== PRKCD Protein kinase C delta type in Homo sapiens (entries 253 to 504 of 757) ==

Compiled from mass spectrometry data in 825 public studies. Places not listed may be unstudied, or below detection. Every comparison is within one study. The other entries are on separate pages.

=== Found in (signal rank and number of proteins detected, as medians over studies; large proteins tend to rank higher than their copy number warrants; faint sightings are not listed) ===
breast tumor; rank 2100 of 4100 (7 studies, 1200 to 2700)
VL-17A cells; rank 2500 of 6100 (1 study)
pancreatic tumor epithelium; rank 1800 of 3200 (1 study)
urine; rank 1600 of 2300 (1 study)
H441 cells; rank 2900 of 7700 (2 studies, 2700 to 3000)
PSN1 cells; rank 3100 of 8900 (1 study)
Purkinje cells; rank 1900 of 3400 (1 study)
RS4;11 cells; rank 2500 of 5800 (1 study)
mammary xenograft tumor (Homo sapiens with Mus musculus); rank 3000 of 8100 (1 study)
stem cell-derived islets; rank 2300 of 4700 (1 study)
JHOC-5 cells; rank 2800 of 6900 (2 studies, 2200 to 3300)
PC-3 cells; rank 2800 of 6900 (7 studies, 2000 to 4000)
HT-1080 cells; rank 2400 of 5000 (5 studies, 1700 to 2800)
AMO-1 cells; rank 2400 of 5300 (1 study)
temporal lobe; rank 2100 of 3800 (1 study)
urothelial tumoroids; rank 2100 of 3800 (1 study)
HCCLM3 cells; rank 2600 of 5800 (1 study)
colon mucosa; rank 2300 of 4600 (2 studies, 2200 to 2400)
perirhinal cortex; rank 2400 of 4900 (1 study)
Huh1 cells; rank 2600 of 5900 (2 studies, 1800 to 3400)
HPAF-II cells; rank 2400 of 4900 (1 study)
BJ fibroblasts; rank 1700 of 2500 (1 study)
colorectal tumor; rank 2700 of 6100 (3 studies, 2100 to 2900)
prostate cancer cells; rank 3100 of 8400 (2 studies, 3000 to 3200)
HepG2 cells; rank 2900 of 7400 (14 studies, middle half 2600 to 3200)
fibroblasts; rank 2900 of 7300 (3 studies, 1600 to 4600)
BT-549 cells; rank 2700 of 6100 (2 studies, 2600 to 2800)
QBI-293 cells; rank 2900 of 7000 (1 study)
KYSE-270 cells; rank 3100 of 8300 (1 study)
LS180 cells; rank 3600 of 11000 (1 study)
premotor cortex; rank 2100 of 3700 (1 study)
kidney tubular epithelial cells; rank 3300 of 9200 (1 study)
lung tumor; rank 2600 of 5700 (4 studies, 1600 to 3000)
MFM223 and MDA-MB-231 cells; rank 2900 of 6900 (1 study)
HEK293T cells; rank 2800 of 6300 (25 studies, middle half 2300 to 3400)
HEK293 cells; rank 2900 of 7100 (27 studies, middle half 2400 to 3500)
OVCAR-8 cells; rank 2800 of 6300 (2 studies, 1900 to 3600)
mobilized peripheral blood CD34+ cells; rank 3200 of 8300 (1 study)
lung adenocarcinoma cells; rank 3000 of 7100 (2 studies, 2400 to 3500)
BT-474 cells; rank 2700 of 5800 (4 studies, 1100 to 3300)
EGI-1 cells; rank 2700 of 5800 (1 study)
ovarian clear cell carcinoma cells; rank 2800 of 6100 (1 study)
blood; rank 2100 of 3400 (1 study)
fibroblasts (Homo sapiens with Murine respirovirus); rank 3000 of 7300 (1 study)
MRC-5 cells; rank 2700 of 5900 (1 study)
SNU-387 cells; rank 2800 of 6300 (2 studies)
T24 cells; rank 3100 of 7700 (2 studies, 2100 to 4200)
trophoblast stem cells; rank 2600 of 5200 (2 studies, 2100 to 3000)
carotid atherosclerotic plaque; rank 2400 of 4400 (1 study)
lymphoma cell lines; rank 3400 of 9100 (1 study)
memory T cells; rank 2700 of 5500 (1 study)
SW480 and SW620 cells; rank 2200 of 3700 (1 study)
pancreatic neuroendocrine neoplasm; rank 3000 of 7000 (1 study)
HSMM-C3 cells; rank 2300 of 4100 (1 study)
colon cancer cells; rank 2800 of 6100 (1 study)
pancreatic ductal adenocarcinoma xenograft (Homo sapiens with Mus musculus); rank 1900 of 2800 (1 study)
OCI cells; rank 1900 of 2900 (1 study)
HCC1937 cells; rank 2300 of 4100 (1 study)
TIG-3 cells; rank 3000 of 6700 (1 study)
CA1 region of hippocampus; rank 2700 of 5300 (1 study)
pancreas; rank 2900 of 6200 (3 studies, 1800 to 3000)
pluripotent stem cells; rank 2800 of 5600 (1 study)
lung microvascular endothelial cells; rank 2500 of 4600 (1 study)
granulosa cells; rank 2500 of 4600 (2 studies, 2300 to 2600)
MRC-5 cells (Homo sapiens with Simian adenovirus Y25 with Severe acute respiratory syndrome coronavirus 2); rank 2800 of 5900 (1 study)
iPSC-derived myoblasts; rank 2800 of 5700 (1 study)
Capan-2 cells; rank 2600 of 4900 (1 study)
SW620 cells; rank 3000 of 6800 (3 studies, 2700 to 4100)
meninges; rank 2100 of 3100 (1 study)
HAP1 cells; rank 3100 of 7100 (9 studies, middle half 2500 to 3300)
stratum corneum; rank 2200 of 3500 (1 study)
HEL cells; rank 2800 of 5500 (1 study)
jejunal mucosa; rank 3000 of 6400 (1 study)
glioma stem cells; rank 3400 of 8500 (2 studies, 1800 to 5100)
limbal epithelial stem cells; rank 2400 of 4100 (1 study)
kidney; rank 2400 of 4200 (4 studies, 1700 to 2900)
SW480 cells; rank 3100 of 6900 (7 studies, 1100 to 3900)
HEK293A cells; rank 2500 of 4400 (1 study)
cancer cell lines; rank 3100 of 6900 (2 studies, 2500 to 3800)
olfactory mucosa; rank 2200 of 3300 (1 study)
T cells; rank 2600 of 4800 (4 studies, 1000 to 3700)
OPM-2 cells; rank 3400 of 8100 (1 study)
anterior lens capsule; rank 2800 of 5500 (1 study)
MNT-1 cells; rank 2900 of 5800 (2 studies, 1800 to 3900)
bone marrow mesenchymal stem cells; rank 3200 of 7100 (1 study)
Merkel cell carcinoma xenograft tumor (Homo sapiens with Mus musculus); rank 3900 of 11000 (1 study)
MelJuSo cells; rank 3100 of 6700 (1 study)
Calu-3 cells; rank 3300 of 7400 (2 studies, 2600 to 4000)
Jurkat cells; rank 3300 of 7500 (8 studies, middle half 2900 to 3900)
occipital artery; rank 2500 of 4200 (1 study)
hTERT RPE-1 cells; rank 3400 of 7800 (2 studies, 3300 to 3500)
MEG-01 cells; rank 3300 of 7300 (2 studies, 3200 to 3400)
temporal cortex; rank 2700 of 4800 (2 studies, 2400 to 2900)
embryoid bodies; rank 3300 of 7200 (1 study)
hippocampus; rank 2700 of 4700 (2 studies, 1900 to 3400)
skeletal muscle fibers; rank 2200 of 3200 (1 study)
SK-MEL-2 cells; rank 3100 of 6600 (1 study)
SW1463 cells; rank 3600 of 8600 (1 study)
embryonic stem cells; rank 3300 of 7200 (5 studies, 2200 to 3500)
HepAD38 cells; rank 2600 of 4400 (1 study)
Ishikawa cells; rank 2900 of 5400 (2 studies, 2700 to 3000)
LNCaP AI cells; rank 3200 of 6700 (1 study)
N/TERT keratinocytes; rank 2700 of 4700 (1 study)
pancreatic islets; rank 3000 of 5800 (2 studies, 1700 to 4200)
endometrium; rank 2500 of 4000 (1 study)
activated CD4+ T cells; rank 2300 of 3400 (1 study)
JeKo-1 cells; rank 2900 of 5500 (1 study)
femoral artery; rank 2400 of 3600 (1 study)
SKOV3-IP1 cells; rank 3100 of 6300 (1 study)
iPSC-derived astrocytes; rank 3300 of 6900 (2 studies, 2700 to 3800)
iPS cells; rank 3300 of 7100 (2 studies, 2400 to 4200)
induced regulatory T cells; rank 2300 of 3500 (1 study)
293T cells (Homo sapiens with Severe acute respiratory syndrome coronavirus 2); rank 3400 of 7600 (1 study)
NCI-H2030 cells; rank 3500 of 7900 (1 study)
ABC-1 cells; rank 2300 of 3300 (1 study)
Huh7 cells (Homo sapiens with MERS coronavirus); rank 3300 of 6900 (1 study)
A549 cells (Homo sapiens with Simian adenovirus Y25 with Severe acute respiratory syndrome coronavirus 2); rank 3200 of 6400 (1 study)
293T cells; rank 3500 of 7600 (1 study)
U2OS cells; rank 3400 of 7000 (10 studies, middle half 3100 to 3700)
kidney tubules; rank 2800 of 5000 (1 study)
HK-2 cells (Homo sapiens with Severe acute respiratory syndrome coronavirus 2); rank 2700 of 4300 (1 study)
dermal fibroblasts; rank 3100 of 6100 (4 studies, 2600 to 3600)
gastric cancer cell lines; rank 3500 of 7500 (1 study)
Hs 578T cells; rank 3000 of 5600 (2 studies, 2400 to 3700)
CD8+ CAR-T cells; rank 3300 of 6400 (1 study)
skin fibroblasts; rank 2700 of 4500 (3 studies, 2500 to 3400)
HBEC3-KT cells; rank 2800 of 4600 (1 study)
cerebellum; rank 2500 of 3700 (1 study)
A431 cells; rank 3700 of 8000 (2 studies, 2200 to 5100)
tumor-associated macrophages; rank 2800 of 4700 (2 studies, 1500 to 4100)
oral squamous cell carcinoma; rank 2800 of 4600 (1 study)
dermal microvascular endothelial cells; rank 3400 of 6700 (2 studies, 2300 to 4400)
COR-L24 cells; rank 3800 of 8500 (1 study)
brain; rank 3000 of 5100 (1 study)
substantia nigra; rank 2900 of 5000 (2 studies, 2700 to 3200)
germinal vesicle oocytes; rank 3200 of 6000 (1 study)
GAMG cells; rank 3600 of 7400 (1 study)
diffuse intrinsic pontine glioma cells; rank 2600 of 3800 (1 study)
SW1990 cells; rank 3500 of 7000 (1 study)
1321N1 cells; rank 4400 of 11000 (1 study)
CD34+ bone marrow cells; rank 2700 of 4100 (1 study)
KM12L4a cells; rank 3200 of 5600 (1 study)
K562 cells; rank 3500 of 7000 (15 studies, middle half 2400 to 3900)
HPNE cells; rank 3000 of 4900 (1 study)
CD4+ CAR-T cells; rank 3000 of 5100 (1 study)
RPMI-8226 cells; rank 3400 of 6200 (2 studies, 3200 to 3500)
CD4+ T cells; rank 3800 of 7700 (2 studies, 2400 to 5200)
Huh7 cells; rank 3700 of 7500 (8 studies, middle half 3100 to 4100)
A1847 cells; rank 2800 of 4400 (1 study)
SU.86.86 cells; rank 3800 of 7900 (1 study)
bronchial epithelial cells; rank 2900 of 4600 (2 studies, 2300 to 3500)
entorhinal cortex; rank 3000 of 4800 (1 study)
LX-2 cells; rank 3700 of 7300 (2 studies, 3600 to 3800)
KM12SM cells; rank 3500 of 6700 (1 study)
valve interstitial cells; rank 3800 of 7600 (1 study)
A549-ACE2 cells; rank 3400 of 6000 (2 studies, 3200 to 3500)
cancer-associated fibroblasts; rank 3600 of 6700 (2 studies, 2600 to 4600)
SaOS-2 cells; rank 3600 of 7000 (1 study)
BLM cells; rank 3800 of 7700 (1 study)
U-87 MG cells; rank 3900 of 7900 (2 studies, 3600 to 4200)
head and neck squamous cell carcinoma tumor; rank 4200 of 9200 (1 study)
induced pluripotent stem cells; rank 3900 of 7800 (13 studies, middle half 3800 to 4200)
Huh7 cells (Homo sapiens with Severe acute respiratory syndrome coronavirus 2); rank 3900 of 7600 (1 study)
TT cells; rank 4000 of 8100 (1 study)
T-REx-293 cells; rank 4200 of 8900 (1 study)
osteoblasts; rank 3700 of 7100 (1 study)
SH-SY5Y cells; rank 4300 of 9400 (5 studies, 4100 to 6100)
A549-ACE2 cells (Homo sapiens with Severe acute respiratory syndrome coronavirus 2); rank 3400 of 5700 (3 studies, 3200 to 3600)
HEK293 Flp-In cells; rank 4100 of 8400 (1 study)
HLE-B3 cells; rank 3100 of 4600 (1 study)
stem cell-derived cerebral organoids; rank 3400 of 5600 (1 study)
H9 embryonic stem cells; rank 3000 of 4600 (1 study)
LM3 cells; rank 3300 of 5300 (1 study)
N/TERT-1 keratinocytes; rank 3800 of 6900 (1 study)
left ventricle; rank 3600 of 6100 (2 studies, 3200 to 3900)
KURAMOCHI cells; rank 3300 of 5100 (1 study)
LP-1 cells; rank 4100 of 8100 (1 study)
SK-N-BE(2) cells; rank 4000 of 7600 (1 study)
MIA PaCa-2 cells; rank 3800 of 6900 (4 studies, 3100 to 6000)
HFF-1 cells (Homo sapiens with Human betaherpesvirus 5); rank 3300 of 5100 (1 study)
HFF-1 cells; rank 3900 of 7200 (2 studies, 3500 to 4300)
A549 cells; rank 4000 of 7300 (16 studies, middle half 3400 to 4500)
patient-derived tumoroids; rank 3800 of 6600 (1 study)
naive T cells; rank 3400 of 5400 (1 study)
dermal lymphatic endothelial cells; rank 3200 of 4600 (1 study)
OVCAR-3 cells; rank 4300 of 8700 (2 studies, 4100 to 4600)
iPSC-derived endothelial cells; rank 3800 of 6700 (1 study)
synovial fibroblasts; rank 3600 of 6000 (1 study)
SET-2 cells; rank 3600 of 5900 (1 study)
iPSC-derived cardiac cells; rank 3900 of 6800 (1 study)
bronchial epithelial cells (Homo sapiens with Severe acute respiratory syndrome-related coronavirus); rank 3400 of 5400 (1 study)
myotubes; rank 3300 of 4800 (1 study)
AGS cells; rank 3400 of 5300 (3 studies, 3000 to 3400)
LPS141 cells; rank 3800 of 6600 (1 study)
iPSC-derived dopaminergic neurons; rank 4400 of 8800 (1 study)
Flp-In 293 cells; rank 4200 of 7700 (1 study)
foreskin fibroblasts; rank 4000 of 7200 (1 study)
KM12 cells; rank 3900 of 6700 (1 study)
A549-ACE2 cells (Homo sapiens with Severe acute respiratory syndrome-related coronavirus); rank 3600 of 5700 (1 study)
liver sinusoidal endothelial cells; rank 4000 of 6800 (1 study)
cultured adipocytes; rank 3800 of 6000 (1 study)
iPSC-derived cardiomyocytes; rank 4500 of 8600 (2 studies, 2600 to 6400)
RCC4 cells; rank 3900 of 6300 (1 study)
endothelial colony forming cells; rank 4500 of 8300 (1 study)
A549 cells (Homo sapiens with Influenza A virus); rank 4600 of 8800 (2 studies, 3800 to 5500)
bronchial epithelial cells (Homo sapiens with Severe acute respiratory syndrome coronavirus 2); rank 3600 of 5400 (1 study)
DU145 cells; rank 3800 of 6000 (1 study)
HUVEC; rank 4300 of 7500 (4 studies, 3700 to 5800)
tumor pericytes; rank 3700 of 5600 (1 study)
colon organoids; rank 4300 of 7500 (1 study)
glioblastoma cells; rank 4200 of 7200 (3 studies, 3200 to 5700)
induced hepatocytes; rank 3800 of 5900 (1 study)
UT-7 cells; rank 3900 of 5900 (1 study)
jejunal enteroids; rank 4200 of 6700 (1 study)
Panc-1 cells; rank 4400 of 7200 (4 studies, 3500 to 5900)
hepatic stellate cells; rank 4200 of 6400 (1 study)
BJ-5ta cells; rank 4200 of 6400 (1 study)
cervical squamous cell carcinoma cells; rank 4100 of 6300 (1 study)
skin tumor; rank 4200 of 6500 (1 study)
osteosarcoma cells; rank 4400 of 7100 (1 study)
testis; rank 4000 of 5700 (1 study)
HMC3 cells; rank 4800 of 8200 (1 study)
DLD-1 cells; rank 5100 of 9300 (2 studies, 4700 to 5500)
bone marrow mesenchymal stromal cells; rank 4100 of 5800 (1 study)
liver spheroids; rank 4100 of 5900 (1 study)
OV81.2 cells; rank 4500 of 7200 (1 study)
KM12C cells; rank 4400 of 6800 (1 study)
HaCaT cells; rank 4900 of 8400 (3 studies, 4500 to 5200)
myocardium; rank 4200 of 6000 (1 study)
PEO1 cells; rank 4300 of 6300 (1 study)
blood outgrowth endothelial cells; rank 5000 of 8300 (1 study)
A549-hACE2 cells (Homo sapiens with Severe acute respiratory syndrome coronavirus 2); rank 4500 of 6700 (1 study)
brain endothelial cells; rank 5100 of 8500 (1 study)
A549-hACE2 cells; rank 4600 of 6700 (1 study)
liver endothelial cells; rank 5100 of 8400 (1 study)
lung endothelial cells; rank 5200 of 8500 (1 study)
A2780 cells; rank 4900 of 7600 (2 studies, 4800 to 5000)
iPSC-derived neuronal cells; rank 4900 of 7600 (1 study)
prostate cancer organoids; rank 4800 of 7100 (1 study)
aortic endothelial cells; rank 5300 of 8600 (1 study)
EBC-1 cells; rank 4800 of 7100 (1 study)
cardiac endothelial cells; rank 5300 of 8400 (1 study)
lentoid bodies; rank 5400 of 8700 (1 study)
Mast97 cells; rank 5400 of 8700 (1 study)
kidney endothelial cells; rank 5400 of 8500 (1 study)
iPSC-derived astrocytes (Homo sapiens with JC polyomavirus); rank 5100 of 7600 (1 study)
MAST109 cells; rank 5500 of 8700 (1 study)

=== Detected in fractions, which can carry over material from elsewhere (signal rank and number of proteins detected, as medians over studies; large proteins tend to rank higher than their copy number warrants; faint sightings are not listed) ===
OMM2.5 cells, extracellular vesicles; rank 20 of 1600 (1 study)
MOLM-13 cells, mitochondria; rank 130 of 2100 (1 study)
plasma cells, cell surface; rank 290 of 3500 (1 study)
neutrophils, cytosol; rank 320 of 1500 (1 study)
seminal plasma, extracellular vesicles; rank 460 of 2200 (1 study)